== atpA ATP synthase subunit alpha, Francisella tularensis [A0Q8E1] ==

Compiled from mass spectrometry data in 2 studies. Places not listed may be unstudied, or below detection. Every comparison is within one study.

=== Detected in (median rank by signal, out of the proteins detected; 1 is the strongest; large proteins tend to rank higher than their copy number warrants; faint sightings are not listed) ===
cultured cells	no. 8 of 1300 (1 study)

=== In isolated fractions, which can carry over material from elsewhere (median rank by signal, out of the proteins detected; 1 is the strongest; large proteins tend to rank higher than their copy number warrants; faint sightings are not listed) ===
cultured cells, membranes	no. 2 of 1100 (1 study)

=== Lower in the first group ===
lpxD1 null mutant vs wild type, both at 18 °C [membrane-enriched fraction of Francisella tularensis subsp. novicida U112 cultures]: 2.3x (n=3)
lpxD1 null mutant vs wild type, both at 21 °C [membrane-enriched fraction of Francisella tularensis subsp. novicida U112 cultures]: 2.3x (n=3)